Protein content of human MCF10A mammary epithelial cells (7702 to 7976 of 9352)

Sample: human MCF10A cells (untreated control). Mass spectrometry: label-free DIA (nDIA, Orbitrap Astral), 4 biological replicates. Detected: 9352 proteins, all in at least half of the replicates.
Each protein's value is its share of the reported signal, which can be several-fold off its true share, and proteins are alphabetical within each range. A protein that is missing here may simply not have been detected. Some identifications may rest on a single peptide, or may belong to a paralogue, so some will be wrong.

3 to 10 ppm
ABCG2 (Broad substrate specificity ATP-binding cassette transporter ABCG2) [Q9UNQ0]; ABHD17B (Alpha/beta hydrolase domain-containing protein 17B) [Q5VST6]; ACTMAP (Actin maturation protease) [Q5BKX5]; ADCY9 (Adenylate cyclase type 9) [O60503]; AIF1L (Allograft inflammatory factor 1-like) [Q9BQI0]; AKIP1 (A-kinase-interacting protein 1) [Q9NQ31]; AMMECR1L (AMMECR1-like protein) [Q6DCA0]; ANKEF1 (Ankyrin repeat and EF-hand domain-containing protein 1) [Q9NU02]; ANKIB1 (Ankyrin repeat and IBR domain-containing protein 1) [Q9P2G1]; ANKRD11 (Ankyrin repeat domain-containing protein 11) [Q6UB99]; ANKRD2 (Ankyrin repeat domain-containing protein 2) [Q9GZV1]; ANKRD40 (Ankyrin repeat domain-containing protein 40) [Q6AI12]; AP5B1 (AP-5 complex subunit beta-1) [Q2VPB7]; AP5M1 (AP-5 complex subunit mu-1) [Q9H0R1]; APBA3 (Amyloid-beta A4 precursor protein-binding family A member 3) [O96018]; ARF1 (ADP-ribosylation factor 1) [P84077]; ARFGEF3 (Brefeldin A-inhibited guanine nucleotide-exchange protein 3) [Q5TH69]; ARHGAP31 (Rho GTPase-activating protein 31) [Q2M1Z3]; ARL6IP6 (ADP-ribosylation factor-like protein 6-interacting protein 6) [Q8N6S5].
ARMCX5 (Armadillo repeat-containing X-linked protein 5) [Q6P1M9]; ATAT1 (Alpha-tubulin N-acetyltransferase 1) [Q5SQI0]; ATF6 (Cyclic AMP-dependent transcription factor ATF-6 alpha) [P18850]; ATF6B (Cyclic AMP-dependent transcription factor ATF-6 beta) [Q99941]; ATG14 (Beclin 1-associated autophagy-related key regulator) [Q6ZNE5]; ATP13A2 (Polyamine-transporting ATPase 13A2) [Q9NQ11]; AZI2 (5-azacytidine-induced protein 2) [Q9H6S1]; B3GALT6 (Beta-1,3-galactosyltransferase 6) [Q96L58]; B3GLCT (Beta-1,3-glucosyltransferase) [Q6Y288]; B9D2 (B9 domain-containing protein 2) [Q9BPU9]; BAZ2B (Bromodomain adjacent to zinc finger domain protein 2B) [Q9UIF8]; BDKRB2 (B2 bradykinin receptor) [P30411]; BEND3 (BEN domain-containing protein 3) [Q5T5X7]; BICDL2 (BICD family-like cargo adapter 2) [A1A5D9]; BICRAL (BRD4-interacting chromatin-remodeling complex-associated protein-like) [Q6AI39]; BOK (Bcl-2-related ovarian killer protein) [Q9UMX3]; BTD (Biotinidase) [P43251]; BUB1 (Mitotic checkpoint serine/threonine-protein kinase BUB1) [O43683]; C2CD2L (Phospholipid transfer protein C2CD2L) [O14523].
C9orf40 (Uncharacterized protein C9orf40) [Q8IXQ3]; CALCOCO1 (Calcium-binding and coiled-coil domain-containing protein 1) [Q9P1Z2]; CAMKMT (Calmodulin-lysine N-methyltransferase) [Q7Z624]; CASTOR2 (Cytosolic arginine sensor for mTORC1 subunit 2) [A6NHX0]; CBLC (E3 ubiquitin-protein ligase CBL-C) [Q9ULV8]; CDC45 (Cell division control protein 45 homolog) [O75419]; CDCA2 (Cell division cycle-associated protein 2) [Q69YH5]; CDK19 (Cyclin-dependent kinase 19) [Q9BWU1]; CENPH (Centromere protein H) [Q9H3R5]; CENPL (Centromere protein L) [Q8N0S6]; CENPQ (Centromere protein Q) [Q7L2Z9]; CENPS (Centromere protein S) [Q8N2Z9]; CEP76 (Centrosomal protein of 76 kDa) [Q8TAP6]; CEP85 (Centrosomal protein of 85 kDa) [Q6P2H3]; CLCN6 (H(+)/Cl(-) exchange transporter 6) [P51797]; CLDN12 (Claudin-12) [P56749]; CLK1 (Dual specificity protein kinase CLK1) [P49759]; CNEP1R1 (Nuclear envelope phosphatase-regulatory subunit 1) [Q8N9A8]; CNNM2 (Metal transporter CNNM2) [Q9H8M5].
CNST (Consortin) [Q6PJW8]; COP1 (E3 ubiquitin-protein ligase COP1) [Q8NHY2]; COQ10B (Coenzyme Q-binding protein COQ10 homolog B, mitochondrial) [Q9H8M1]; CRCP (DNA-directed RNA polymerase III subunit RPC9) [O75575]; CRTC3 (CREB-regulated transcription coactivator 3) [Q6UUV7]; CUL9 (Cullin-9) [Q8IWT3]; DAPL1 (Death-associated protein-like 1) [A0PJW8]; DDI1 (Protein DDI1 homolog 1) [Q8WTU0]; DEDD (Death effector domain-containing protein) [O75618]; DEPDC5 (GATOR1 complex protein DEPDC5) [O75140]; DGKZ (Diacylglycerol kinase zeta) [Q13574]; DMTN (Dematin) [Q08495]; DNAI7 (Dynein axonemal intermediate chain 7) [Q6TDU7]; DNAJC14 (DnaJ homolog subfamily C member 14) [Q6Y2X3]; DNAJC15 (DnaJ homolog subfamily C member 15) [Q9Y5T4]; DNAJC25 (DnaJ homolog subfamily C member 25) [Q9H1X3]; DOP1A (Protein DOP1A) [Q5JWR5]; DPH7 (Diphthine methyltransferase) [Q9BTV6]; DRAM2 (DNA damage-regulated autophagy modulator protein 2) [Q6UX65].
DXO (Decapping and exoribonuclease protein) [O77932]; EFNA1 (Ephrin-A1) [P20827]; EFNB2 (Ephrin-B2) [P52799]; EIF4EBP2 (Eukaryotic translation initiation factor 4E-binding protein 2) [Q13542]; ELF2 (ETS-related transcription factor Elf-2) [Q15723]; ELK3 (ETS domain-containing protein Elk-3) [P41970]; ENTPD2 (Ectonucleoside triphosphate diphosphohydrolase 2) [Q9Y5L3]; ERICH1 (Glutamate-rich protein 1) [Q86X53]; FAM110C (Protein FAM110C) [Q1W6H9]; FAM168A (Protein FAM168A) [Q92567]; FAM86B2/FAM86B1 (Putative protein N-methyltransferase FAM86B2) [P0C5J1]; FBH1 (F-box DNA helicase 1) [Q8NFZ0]; FBXL19 (F-box/LRR-repeat protein 19) [Q6PCT2]; FBXW2 (F-box/WD repeat-containing protein 2) [Q9UKT8]; FOXO3 (Forkhead box protein O3) [O43524]; GALNT4 (Polypeptide N-acetylgalactosaminyltransferase 4) [Q8N4A0]; GATAD1 (GATA zinc finger domain-containing protein 1) [Q8WUU5]; GBA2 (Non-lysosomal glucosylceramidase) [Q9HCG7]; GBP6 (Guanylate-binding protein 6) [Q6ZN66].
GGT7 (Glutathione hydrolase 7) [Q9UJ14]; GPATCH1 (G patch domain-containing protein 1) [Q9BRR8]; GRTP1 (Growth hormone-regulated TBC protein 1) [Q5TC63]; HERC3 (Probable E3 ubiquitin-protein ligase HERC3) [Q15034]; HIVEP3 (Transcription factor HIVEP3) [Q5T1R4]; HMBOX1 (Homeobox-containing protein 1) [Q6NT76]; IFT52 (Intraflagellar transport protein 52 homolog) [Q9Y366]; IFT81 (Intraflagellar transport protein 81 homolog) [Q8WYA0]; IKZF2 (Zinc finger protein Helios) [Q9UKS7]; IL17RA (Interleukin-17 receptor A) [Q96F46]; IRX2 (Iroquois-class homeodomain protein IRX-2) [Q9BZI1]; ISG20 (Interferon-stimulated gene 20 kDa protein) [Q96AZ6]; JADE2 (E3 ubiquitin-protein ligase Jade-2) [Q9NQC1]; JADE3 (Protein Jade-3) [Q92613]; JCHAIN (Immunoglobulin J chain) [P01591]; KAT14 (Cysteine-rich protein 2-binding protein) [Q9H8E8]; KCTD18 (BTB/POZ domain-containing protein KCTD18) [Q6PI47]; KIFC3 (Kinesin-like protein KIFC3) [Q9BVG8]; KLHDC8B (Kelch domain-containing protein 8B) [Q8IXV7].
KRT9 (Keratin, type I cytoskeletal 9) [P35527]; KXD1 (KxDL motif-containing protein 1) [Q9BQD3]; LACC1 (Purine nucleoside phosphorylase LACC1) [Q8IV20]; LCMT2 (tRNA wybutosine-synthesizing protein 4) [O60294]; LHFPL2 (LHFPL tetraspan subfamily member 2 protein) [Q6ZUX7]; LMTK2 (Serine/threonine-protein kinase LMTK2) [Q8IWU2]; LRATD1 (Protein LRATD1) [Q96KN4]; LRIG1 (Leucine-rich repeats and immunoglobulin-like domains protein 1) [Q96JA1]; LTBP2 (Latent-transforming growth factor beta-binding protein 2) [Q14767]; LTBR (Tumor necrosis factor receptor superfamily member 3) [P36941]; MAB21L4 (Protein mab-21-like 4) [Q08AI8]; MAFK (Transcription factor MafK) [O60675]; MAGI1 (Membrane-associated guanylate kinase, WW and PDZ domain-containing protein 1) [Q96QZ7]; MANEA (Glycoprotein endo-alpha-1,2-mannosidase) [Q5SRI9]; MARK4 (MAP/microtubule affinity-regulating kinase 4) [Q96L34]; MBOAT1 (Membrane-bound glycerophospholipid O-acyltransferase 1) [Q6ZNC8]; MBTD1 (MBT domain-containing protein 1) [Q05BQ5]; MBTPS2 (Membrane-bound transcription factor site-2 protease) [O43462]; MED21 (Mediator of RNA polymerase II transcription subunit 21) [Q13503].
MEX3C (RNA-binding E3 ubiquitin-protein ligase MEX3C) [Q5U5Q3]; MFSD3 (Major facilitator superfamily domain-containing protein 3) [Q96ES6]; MICA (MHC class I polypeptide-related sequence A) [Q29983]; MID2 (Probable E3 ubiquitin-protein ligase MID2) [Q9UJV3]; MIGA2 (Mitoguardin 2) [Q7L4E1]; MKNK1 (MAP kinase-interacting serine/threonine-protein kinase 1) [Q9BUB5]; MLH3 (DNA mismatch repair protein Mlh3) [Q9UHC1]; MREG (Melanoregulin) [Q8N565]; MTFR2 (Mitochondrial fission regulator 2) [Q6P444]; MTMR7 (Phosphatidylinositol-3-phosphate phosphatase MTMR7) [Q9Y216]; NACC2 (Nucleus accumbens-associated protein 2) [Q96BF6]; NDFIP2 (NEDD4 family-interacting protein 2) [Q9NV92]; NEK3 (Serine/threonine-protein kinase Nek3) [P51956]; NEK6 (Serine/threonine-protein kinase Nek6) [Q9HC98]; NEURL4 (Neuralized-like protein 4) [Q96JN8]; NEXN (Nexilin) [Q0ZGT2]; NHEJ1 (Non-homologous end-joining factor 1) [Q9H9Q4]; NIPAL3 (NIPA-like protein 3) [Q6P499]; NMNAT3 (Nicotinamide/nicotinic acid mononucleotide adenylyltransferase 3) [Q96T66].
NMU (Neuromedin-U) [P48645]; NUDT14 (Uridine diphosphate glucose pyrophosphatase NUDT14) [O95848]; ORC1 (Origin recognition complex subunit 1) [Q13415]; ORMDL2 (ORM1-like protein 2) [Q53FV1]; P2RY2 (P2Y purinoceptor 2) [P41231]; PACC1 (Proton-activated chloride channel) [Q9H813]; PBX1 (Pre-B-cell leukemia transcription factor 1) [P40424]; PCBP4 (Poly(rC)-binding protein 4) [P57723]; PCDHB14 (Protocadherin beta-14) [Q9Y5E9]; PCGF2 (Polycomb group RING finger protein 2) [P35227]; PCLAF (PCNA-associated factor) [Q15004]; PDCD7 (Programmed cell death protein 7) [Q8N8D1]; PDE5A (cGMP-specific 3',5'-cyclic phosphodiesterase) [O76074]; PGS1 (CDP-diacylglycerol--glycerol-3-phosphate 3-phosphatidyltransferase, mitochondrial) [Q32NB8]; PHF12 (PHD finger protein 12) [Q96QT6]; PIAS1 (E3 SUMO-protein ligase PIAS1) [O75925]; PID1 (PTB-containing, cubilin and LRP1-interacting protein) [Q7Z2X4]; PIGM (GPI alpha-1,4-mannosyltransferase I, catalytic subunit) [Q9H3S5]; PKIB (cAMP-dependent protein kinase inhibitor beta) [Q9C010].
PLEKHA3 (Pleckstrin homology domain-containing family A member 3) [Q9HB20]; PLEKHH3 (Pleckstrin homology domain-containing family H member 3) [Q7Z736]; PLEKHM1 (Pleckstrin homology domain-containing family M member 1) [Q9Y4G2]; PLXNB3 (Plexin-B3) [Q9ULL4]; POLK (DNA polymerase kappa) [Q9UBT6]; POLR1H (DNA-directed RNA polymerase I subunit RPA12) [Q9P1U0]; POLR3G (DNA-directed RNA polymerase III subunit RPC7) [O15318]; POLR3GL (DNA-directed RNA polymerase III subunit RPC7-like) [Q9BT43]; POM121 (Nuclear envelope pore membrane protein POM 121) [Q96HA1]; POMT1 (Protein O-mannosyl-transferase 1) [Q9Y6A1]; POTEI (POTE ankyrin domain family member I) [P0CG38]; PPP1R16A (Protein phosphatase 1 regulatory subunit 16A) [Q96I34]; PPT2 (Lysosomal thioesterase PPT2) [Q9UMR5]; PRICKLE2 (Prickle-like protein 2) [Q7Z3G6]; PRKRIP1 (PRKR-interacting protein 1) [Q9H875]; PRMT9 (Protein arginine N-methyltransferase 9) [Q6P2P2]; PRXL2C (Peroxiredoxin-like 2C) [Q7RTV5]; PSEN2 (Presenilin-2) [P49810]; PTPRB (Receptor-type tyrosine-protein phosphatase beta) [P23467].
PTPRU (Receptor-type tyrosine-protein phosphatase U) [Q92729]; RAB31 (Ras-related protein Rab-31) [Q13636]; RASSF7 (Ras association domain-containing protein 7) [Q02833]; RCAN3 (Calcipressin-3) [Q9UKA8]; RFXAP (Regulatory factor X-associated protein) [O00287]; RGS20 (Regulator of G-protein signaling 20) [O76081]; RHBDF1 (Inactive rhomboid protein 1) [Q96CC6]; RHPN2 (Rhophilin-2) [Q8IUC4]; RIN3 (Ras and Rab interactor 3) [Q8TB24]; RNF11 (RING finger protein 11) [Q9Y3C5]; RNF135 (E3 ubiquitin-protein ligase RNF135) [Q8IUD6]; RNF146 (E3 ubiquitin-protein ligase RNF146) [Q9NTX7]; RNF216 (E3 ubiquitin-protein ligase RNF216) [Q9NWF9]; RSBN1L (Lysine-specific demethylase RSBN1L) [Q6PCB5]; RUBCN (Run domain Beclin-1-interacting and cysteine-rich domain-containing protein) [Q92622]; SAMD8 (Sphingomyelin synthase-related protein 1) [Q96LT4]; SAP30L (Histone deacetylase complex subunit SAP30L) [Q9HAJ7]; SCLT1 (Sodium channel and clathrin linker 1) [Q96NL6]; SELENOK (Selenoprotein K) [Q9Y6D0].
SEMA3F (Semaphorin-3F) [Q13275]; SERGEF (Secretion-regulating guanine nucleotide exchange factor) [Q9UGK8]; SESN3 (Sestrin-3) [P58005]; SGMS2 (Phosphatidylcholine:ceramide cholinephosphotransferase 2) [Q8NHU3]; SHC3 (SHC-transforming protein 3) [Q92529]; SHCBP1 (SHC SH2 domain-binding protein 1) [Q8NEM2]; SIGIRR (Single Ig IL-1-related receptor) [Q6IA17]; SIK2 (Serine/threonine-protein kinase SIK2) [Q9H0K1]; SIMC1 (SUMO-interacting motif-containing protein 1) [Q8NDZ2]; SLC16A2 (Monocarboxylate transporter 8) [P36021]; SLC22A15 (Solute carrier family 22 member 15) [Q8IZD6]; SLC22A5 (Organic cation/carnitine transporter 2) [O76082]; SLC38A7 (Sodium-coupled neutral amino acid transporter 7) [Q9NVC3]; SLC44A3 (Choline transporter-like protein 3) [Q8N4M1]; SLC9A8 (Sodium/hydrogen exchanger 8) [Q9Y2E8]; SMIM26 (Small integral membrane protein 26) [A0A096LP01]; SNX21 (Sorting nexin-21) [Q969T3]; SPATA13 (Spermatogenesis-associated protein 13) [Q96N96]; SRSF8 (Serine/arginine-rich splicing factor 8) [Q9BRL6].
STIM2 (Stromal interaction molecule 2) [Q9P246]; STK11 (Serine/threonine-protein kinase STK11) [Q15831]; SYNC (Syncoilin) [Q9H7C4]; TAF10 (Transcription initiation factor TFIID subunit 10) [Q12962]; TAF3 (Transcription initiation factor TFIID subunit 3) [Q5VWG9]; TAFAZZIN (Tafazzin) [Q16635]; TATDN2 (3'-5' RNA nuclease TATDN2) [Q93075]; TFAP4 (Transcription factor AP-4) [Q01664]; TFPI2 (Tissue factor pathway inhibitor 2) [P48307]; TGFBR3 (Transforming growth factor beta receptor type 3) [Q03167]; THAP4 (Peroxynitrite isomerase THAP4) [Q8WY91]; THUMPD2 (U6 snRNA (guanine-N(2))-methyltransferase THUMPD2) [Q9BTF0]; TIFA (TRAF-interacting protein with FHA domain-containing protein A) [Q96CG3]; TLE4 (Transducin-like enhancer protein 4) [Q04727]; TLL2 (Tolloid-like protein 2) [Q9Y6L7]; TM2D1 (TM2 domain-containing protein 1) [Q9BX74]; TMC4 (Voltage-gated chloride channel TMC4) [Q7Z404]; TMEM154 (Transmembrane protein 154) [Q6P9G4]; TMEM17 (Transmembrane protein 17) [Q86X19].
TMEM254 (Transmembrane protein 254) [Q8TBM7]; TMEM265 (Transmembrane protein 265) [A0A087WTH1]; TMEM59 (Transmembrane protein 59) [Q9BXS4]; TNRC6A (Trinucleotide repeat-containing gene 6A protein) [Q8NDV7]; TOR4A (Torsin-4A) [Q9NXH8]; TRAF3IP2 (E3 ubiquitin ligase TRAF3IP2) [O43734]; TRIM8 (E3 ubiquitin-protein ligase TRIM8) [Q9BZR9]; TRPM7 (Transient receptor potential cation channel subfamily M member 7) [Q96QT4]; TTF1 (Transcription termination factor 1) [Q15361]; TYW3 (tRNA wybutosine-synthesizing protein 3 homolog) [Q6IPR3]; UBN2 (Ubinuclein-2) [Q6ZU65]; UCK1 (Uridine-cytidine kinase 1) [Q9HA47]; UNC5B (Netrin receptor UNC5B) [Q8IZJ1]; WASH6P (WAS protein family homolog 6) [Q9NQA3]; WBP4 (WW domain-binding protein 4) [O75554]; WDFY2 (WD repeat and FYVE domain-containing protein 2) [Q96P53]; WDR20 (WD repeat-containing protein 20) [Q8TBZ3]; WWOX (WW domain-containing oxidoreductase) [Q9NZC7]; ZBTB1 (Zinc finger and BTB domain-containing protein 1) [Q9Y2K1].
ZBTB21 (Zinc finger and BTB domain-containing protein 21) [Q9ULJ3]; ZBTB4 (Zinc finger and BTB domain-containing protein 4) [Q9P1Z0]; ZBTB41 (Zinc finger and BTB domain-containing protein 41) [Q5SVQ8]; ZBTB7A (Zinc finger and BTB domain-containing protein 7A) [O95365]; ZDHHC17 (Palmitoyltransferase ZDHHC17) [Q8IUH5]; ZNF516 (Zinc finger protein 516) [Q92618]; ZNF526 (Zinc finger protein 526) [Q8TF50]; ZNF629 (Zinc finger protein 629) [Q9UEG4]; ZWINT (Outer kinetochore KNL1 complex subunit ZWINT) [O95229].